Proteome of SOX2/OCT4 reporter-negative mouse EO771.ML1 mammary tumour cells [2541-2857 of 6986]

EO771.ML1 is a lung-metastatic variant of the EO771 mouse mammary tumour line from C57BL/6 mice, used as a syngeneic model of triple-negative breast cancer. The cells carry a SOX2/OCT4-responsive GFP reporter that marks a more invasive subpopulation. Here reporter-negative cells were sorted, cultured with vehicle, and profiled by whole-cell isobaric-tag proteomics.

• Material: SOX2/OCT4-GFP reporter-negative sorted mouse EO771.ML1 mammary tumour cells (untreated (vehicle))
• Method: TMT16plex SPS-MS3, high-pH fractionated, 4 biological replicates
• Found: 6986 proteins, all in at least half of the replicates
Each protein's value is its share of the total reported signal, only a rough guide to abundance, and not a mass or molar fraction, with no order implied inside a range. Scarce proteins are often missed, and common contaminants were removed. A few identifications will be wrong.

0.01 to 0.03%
gene	protein name
Aars2	Alanine--tRNA ligase, mitochondrial
Acap1	Arf-GAP with coiled-coil, ANK repeat and PH domain-containing protein 1
Acsf2	Medium-chain acyl-CoA ligase ACSF2, mitochondrial
Acss2	Uncharacterized protein
Adat2	tRNA-specific adenosine deaminase 2
Add1	Adducin 1 (Alpha)
Adpgk	ADP-dependent glucokinase
Afg3l1	Mitochondrial inner membrane m-AAA protease component AFG3L1
Aida	Axin interactor, dorsalization-associated protein
Akap8l	Uncharacterized protein
Alg2	Alpha-1,3/1,6-mannosyltransferase ALG2
Alg5	Glyco_trans_2-like domain-containing protein
Anapc4	Anaphase-promoting complex subunit 4
Ank2	Ankyrin-2
Ankmy2	Ankyrin repeat and MYND domain-containing protein 2
Ap3s2	Adaptor-related protein complex 3, sigma 2 subunit
Arf4	ADP-ribosylation factor 4
Arhgdib	Rho GDP-dissociation inhibitor 2
Arid4a	AT-rich interactive domain-containing protein 4A
Armc8	Armadillo repeat containing 8, isoform CRA_b
Arpc4	Actin-related protein 2/3 complex subunit 4
Ascc2	Activating signal cointegrator 1 complex subunit 2
Atf7	Cyclic AMP-dependent transcription factor ATF-7
Atg2b	Autophagy-related protein 2 homolog B
Atp1b3	Sodium/potassium-transporting ATPase subunit beta-3
Atp6v0a1	V-type proton ATPase subunit a
Atp6v1d	V-type proton ATPase subunit D
Bag5	BAG family molecular chaperone regulator 5
Blvrb	Flavin reductase (NADPH)
Bmp1	Bone morphogenetic protein 1
Btf3l4	Transcription factor BTF3
Cactin	Splicing factor Cactin
Camk2d	Calcium/calmodulin-dependent protein kinase type II subunit delta
Casc3	Protein CASC3
Cbx1	Chromobox protein homolog 1
Ccnl1	Cyclin-L1
Cdk17	Cyclin-dependent kinase 17
Cenpv	Centromere protein V
Cert1	Ceramide transfer protein
Cfl2	ADF-H domain-containing protein
Chlsn	Cholesin
Chmp7	Charged multivesicular body protein 7
Clns1a	Chloride channel, nucleotide-sensitive, 1A
Cnp	2',3'-cyclic-nucleotide 3'-phosphodiesterase
Coa7	Cytochrome c oxidase assembly factor 7
Cog5	Conserved oligomeric Golgi complex subunit 5
Cog6	Conserved oligomeric Golgi complex subunit 6
Col4a2	Collagen, type IV, alpha 2
Cope	Coatomer subunit epsilon
Cops6	COP9 (Constitutive photomorphogenic) homolog, subunit 6 (Arabidopsis thaliana), isoform CRA_b
Cops7b	COP9 signalosome complex subunit 7b
Coro1b	Coronin-1B
Cox4i1	Cytochrome c oxidase subunit 4 isoform 1, mitochondrial
Cr1l	Complement component receptor 1-like protein
Crot	Peroxisomal carnitine O-octanoyltransferase
Crtap	Cartilage-associated protein
Csrp1	Cysteine and glycine-rich protein 1
Dcaf1	DDB1- and CUL4-associated factor 1
Dcp2	m7GpppN-mRNA hydrolase
Ddost	Dolichyl-diphosphooligosaccharide--protein glycosyltransferase 48 kDa subunit
Ddx52	Probable ATP-dependent RNA helicase DDX52
Dhodh	Dihydroorotate dehydrogenase (quinone), mitochondrial
Dimt1	Dimethyladenosine transferase
Dus2	tRNA-dihydrouridine(20) synthase [NAD(P)+]-like
Dus3l	tRNA-dihydrouridine(47) synthase
Ect2	Protein ECT2
Eef1e1	Eukaryotic translation elongation factor 1 epsilon-1
Eif4enif1	Eukaryotic translation initiation factor 4E transporter
Eno3	Beta-enolase
Epb4.1	Protein 4.1
Epb41l5	Band 4.1-like protein 5
Etfb	Electron transfer flavoprotein subunit beta
Exosc7	Exosome complex exonuclease RRP42
Fam111a	Serine protease FAM111A
Fam136a	Protein FAM136A
Fkbp2	Peptidyl-prolyl cis-trans isomerase FKBP2
Flot1	Flotillin
Foxk1	Forkhead box protein K1
Gab1	GRB2-associated-binding protein 1
Gabpa	GA-binding protein alpha chain
Gadd45gip1	Large ribosomal subunit protein mL64
Galk2	Uncharacterized protein
Gatad2b	Transcriptional repressor p66-beta
Gna11	Guanine nucleotide binding protein, alpha 11
Golga5	Golgin subfamily A member 5
Grb2	Growth factor receptor bound protein 2, isoform CRA_b
Haus3	HAUS augmin-like complex subunit 3
Haus6	HAUS augmin-like complex, subunit 6
Hdgfl2	Hepatoma-derived growth factor-related protein 2
Hectd3	E3 ubiquitin-protein ligase HECTD3
Hist2h2ac	Histone H2A
Hm13	Signal peptide peptidase
Hspa2	Heat shock-related 70 kDa protein 2
Htra2	PDZ domain-containing protein
Iap	IgE-binding protein
Icam1	Ig-like domain-containing protein
Ifi44	Interferon-induced protein 44
Ints12	Integrator complex subunit 12
Irf7	Interferon regulatory factor 7
Isg20	Exonuclease domain-containing protein
Itm2c	Integral membrane protein 2C
Jmjd6	Phosphatidylserine receptor transcript variant 2
Jpt1	Jupiter microtubule associated homolog 1
Kbtbd2	Kelch repeat and BTB domain-containing protein 2
Kif16b	Kinesin-like protein KIF16B
Kifbp	KIF-binding protein
Kpna3	Importin subunit alpha-4
Kras	GTPase KRas
Lcmt1	Leucine carboxyl methyltransferase 1
Ldah	Lipid droplet-associated hydrolase
Lgals9	Galectin
Lrig1	Leucine-rich repeats and immunoglobulin-like domains protein 1
LRWD1	Leucine-rich repeat and WD repeat-containing protein 1
Ltbp1	Latent-transforming growth factor beta-binding protein 1
Mafg	Transcription factor MafG
Mapk7	Mitogen-activated protein kinase 7
Mcts1	Malignant T-cell-amplified sequence 1
Mesd	LRP chaperone MESD
Mib1	Mib1 protein
Mki67	Proliferation marker protein Ki-67
Mre11a	Double-strand break repair protein
Mroh1	Maestro heat-like repeat-containing protein family member 1
Mrpl11	Large ribosomal subunit protein uL11m
Mrpl21	Large ribosomal subunit protein bL21m
Mrpl46	Large ribosomal subunit protein mL46
Mrps15	Small ribosomal subunit protein uS15m
Mrps23	Small ribosomal subunit protein mS23
Mrps7	Small ribosomal subunit protein uS7m
Mtmr1	Phosphatidylinositol-3-phosphate phosphatase MTMR1
Mto1	5-taurinomethyluridine-[tRNA] synthase subunit MTO1, mitochondrial
Mvk	Mevalonate kinase
Myl12b	Myosin regulatory light chain 12B
Ncapg2	Condensin-2 complex subunit G2
Ncdn	Neurochondrin
Ndrg1	Uncharacterized protein
Ndufa12	NADH dehydrogenase [ubiquinone] 1 alpha subcomplex subunit 12
Ndufa13	NADH dehydrogenase [ubiquinone] 1 alpha subcomplex subunit 13
Ndufv2	NADH dehydrogenase [ubiquinone] flavoprotein 2, mitochondrial
Nek9	MKIAA1995 protein
Nfic	Nuclear factor 1
Nt5c3b	7-methylguanosine phosphate-specific 5'-nucleotidase
Nudt9	ADP-ribose pyrophosphatase, mitochondrial
Nuf2	Kinetochore protein Nuf2
Nxn	Nucleoredoxin
Odr4	Protein odr-4 homolog
Orc3	Origin recognition complex subunit 3
Pabpn1	Polyadenylate-binding protein 2
Pak4	Serine/threonine-protein kinase PAK 4
Papss1	Bifunctional 3'-phosphoadenosine 5'-phosphosulfate synthase 1
Parp4	Protein mono-ADP-ribosyltransferase PARP4
Pdcd10	Programmed cell death protein 10
Pdcl3	Phosducin-like protein 3
Phax	Phosphorylated adapter RNA export protein
Phc2	Polyhomeotic-like protein 2
Pi4k2a	Phosphatidylinositol 4-kinase type 2-alpha
Pi4kb	Phosphatidylinositol 4-kinase beta
Polrmt	DNA-directed RNA polymerase
Ppih	Peptidyl-prolyl cis-trans isomerase
Ppil4	Peptidyl-prolyl cis-trans isomerase
Ppm1b	Ppm1b protein
Ppp1r9b	Neurabin-2
Prim2	DNA primase large subunit
Prune1	Exopolyphosphatase PRUNE1
Psmb8	Proteasome subunit beta type-8
Psmg2	Proteasome assembly chaperone 2
Ptgs1	Prostaglandin G/H synthase 1
Ptprj	Receptor-type tyrosine-protein phosphatase eta
Pxk	PX domain-containing protein kinase-like protein
Rab21	Ras-related protein Rab-21
Rabl6	Rab-like protein 6
Rap1a	Rap1A-retro2
Rap2c	Ras-related protein Rap-2c
Rasa3	Ras GTPase-activating protein 3
Rasa4	Ras GTPase-activating protein 4
Rbm22	Pre-mRNA-splicing factor RBM22
Rhot2	Mitochondrial Rho GTPase 2
Ric8a	Chaperone Ric-8A
Ripk1	Receptor-interacting serine/threonine-protein kinase 1
Rmc1	Regulator of MON1-CCZ1 complex
Rnf214	RING finger protein 214
Rpa3	Replication protein A 14 kDa subunit
Rpl27	Large ribosomal subunit protein eL27
Rpl31	MCG126194, isoform CRA_a
Rpl38	Large ribosomal subunit protein eL38
Rrn3	RNA polymerase I-specific transcription initiation factor RRN3
Rrp7a	Ribosomal RNA-processing protein 7 homolog A
Sdc4	Syndecan-4
Sephs1	Selenide, water dikinase 1
Sf3b4	Splicing factor 3B subunit 4
Sh3bp1	SH3 domain-binding protein 1
Sh3gl1	SH3-domain GRB2-like 1
Sh3glb2	Endophilin-B2
Slc25a22	Mitochondrial glutamate carrier 1
Slc30a1	Proton-coupled zinc antiporter SLC30A1
Smarcd2	SWI/SNF-related matrix-associated actin-dependent regulator of chromatin subfamily D member 2
Smg8	Nonsense-mediated mRNA decay factor SMG8
Smpd4	Sphingomyelin phosphodiesterase 4
Snrpa1	U2 small nuclear ribonucleoprotein A'
Snx3	PX domain-containing protein
Soat1	Sterol O-acyltransferase 1
Sos1	Son of sevenless homolog 1
Spcs2	Signal peptidase complex subunit 2
Srbd1	S1 RNA-binding domain-containing protein 1
Srp9	Signal recognition particle 9 kDa protein
Srsf5	Serine/arginine-rich splicing factor 5
Stat5b	Signal transducer and activator of transcription 5B
Stim2	Stromal interaction molecule 2
Stk4	Serine/threonine-protein kinase 4
Stom	Stomatin
Strbp	Spermatid perinuclear RNA-binding protein
Stt3b	Dolichyl-diphosphooligosaccharide--protein glycosyltransferase subunit STT3B
Stub1	E3 ubiquitin-protein ligase CHIP
Synrg	Synergin gamma
Tacc1	Transforming acidic coiled-coil-containing protein 1
Tbrg4	FAST kinase domain-containing protein 4
Tdrd7	Tudor domain-containing protein 7
Tecpr1	Tectonin beta-propeller repeat-containing protein 1
Tex30	Testis-expressed protein 30
Tial1	Tial1 cytotoxic granule-associated RNA binding protein-like 1, isoform CRA_c
Tk1	Thymidine kinase
Tmem176b	Transmembrane protein 176B
Tmem209	Transmembrane protein 209
Tmx4	Thioredoxin-related transmembrane protein 4
Tnfaip2	Uncharacterized protein
Tox4	HMG box domain-containing protein
Tpm2	Tropomyosin beta chain
Tram1	Translocating chain-associated membrane protein 1
Trmt5	tRNA (guanine(37)-N(1))-methyltransferase
Tsen34	tRNA-splicing endonuclease subunit Sen34
Tti2	TELO2-interacting protein 2
Tuba4a	Tubulin alpha chain
Tubgcp3	Gamma-tubulin complex component
Ube2l3	E2 ubiquitin-conjugating enzyme
Ubp1	Upstream-binding protein 1
Ubxn1	UBX domain-containing protein 1
Usp1	Ubiquitin carboxyl-terminal hydrolase 1
Usp18	USP domain-containing protein
Vipas39	Vps16_C domain-containing protein
Vps16	Vacuolar protein sorting-associated protein 16 homolog
Vps33a	Vacuolar protein sorting-associated protein 33A
Vps33b	Uncharacterized protein
Vps37b	Vacuolar protein sorting-associated protein 37B
Vps50	Syndetin
Wbp4	WW domain-binding protein 4
Wdr11	Bromodomain and WD repeat domain containing 2, isoform CRA_a
Wdr18	WD repeat-containing protein 18
Zc3h4	Zinc finger CCCH domain-containing protein 4
Zmym1	Zinc finger, MYM domain containing 1, isoform CRA_b
Znf462	Zinc finger protein 462
Zswim8	Zinc finger SWIM domain-containing protein 8

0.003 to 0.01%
symbol	description
Adh5	Alcohol dehydrogenase class-3
Akap2	A-kinase anchor protein 2
Arl2	ADP-ribosylation factor-like protein 2
Atp7a	Copper-transporting ATPase 1
Aurka	Aurora kinase A
Bckdha	2-oxoisovalerate dehydrogenase subunit alpha
Becn1	Beclin-1
Brca1	Breast cancer type 1 susceptibility protein homolog
Ccdc90b	Coiled-coil domain-containing protein 90B, mitochondrial
Ccnt1	Cyclin-T1
Cebpb	CCAAT/enhancer-binding protein beta
Chek2	Serine/threonine-protein kinase Chk2
Clstn1	Calsyntenin-1
Commd4	COMM domain-containing protein 4
Cpsf4	Cleavage and polyadenylation-specificity factor subunit 4
Ddah1	N(G),N(G)-dimethylarginine dimethylaminohydrolase 1
Dhps	Deoxyhypusine synthase
Eif2b5	Translation initiation factor eIF2B subunit epsilon
Epn2	Epsin-2
Ergic2	Endoplasmic reticulum-Golgi intermediate compartment protein 2
Ewsr1	RNA-binding protein EWS
Fam3c	DNA segment, Chr 6, Wayne State University 176, expressed, isoform CRA_f
Gar1	H/ACA ribonucleoprotein complex subunit
Gatb	Glutamyl-tRNA(Gln) amidotransferase subunit B, mitochondrial
Glmn	Glomulin
Gnb2	Guanine nucleotide-binding protein G(I)/G(S)/G(T) subunit beta-2
Hexim1	Protein HEXIM1
Il6st	Interleukin-6 receptor subunit beta
Impa2	Inositol-1-monophosphatase
Ip6k1	Kinase
Iscu	Iron-sulfur cluster assembly enzyme ISCU
Isy1	Pre-mRNA-splicing factor ISY1 homolog
Kri1	Protein KRI1 homolog
Lars1	Leucine--tRNA ligase, cytoplasmic
Lsm12	Protein LSM12
Lyn	Tyrosine-protein kinase
Mapk12	Mitogen-activated protein kinase 12
Med16	Mediator of RNA polymerase II transcription subunit 16
Mettl13	eEF1A lysine and N-terminal methyltransferase
Mgarp	Protein MGARP
Mrps6	Small ribosomal subunit protein bS6m
Mtx2	Metaxin-2
Ndufa10	NADH dehydrogenase [ubiquinone] 1 alpha subcomplex subunit 10, mitochondrial
Nubp1	Cytosolic Fe-S cluster assembly factor NUBP1
Parp2	Poly [ADP-ribose] polymerase 2
Paxbp1	PAX3- and PAX7-binding protein 1
Paxip1	PAX-interacting protein 1
Pcdhgb1	Protocadherin gamma B1
Pfdn5	Prefoldin subunit 5
Phf14	PHD finger protein 14
Pip4k2c	Phosphatidylinositol 5-phosphate 4-kinase type-2 gamma
Pitpnm1	Membrane-associated phosphatidylinositol transfer protein 1
Plxnd1	MKIAA0620 protein
Ppp4c	Serine/threonine-protein phosphatase 4 catalytic subunit
Rars2	Probable arginine--tRNA ligase, mitochondrial
Rbfox2	RNA binding protein fox-1 homolog 2
Smg7	Nonsense-mediated mRNA decay factor SMG7
Sod2	Superoxide dismutase [Mn], mitochondrial
Tamm41	Phosphatidate cytidylyltransferase, mitochondrial
Tmed2	GOLD domain-containing protein
Tpd52	Tumor protein D52
Trip6	Thyroid receptor-interacting protein 6
Tubg1	Tubulin gamma-1 chain
Wipi2	WD repeat domain phosphoinositide-interacting protein 2
Zc3h8	Zinc finger CCCH domain-containing protein 8
Zfp800	MCG12507, isoform CRA_a
Zranb2	Zinc finger Ran-binding domain-containing protein 2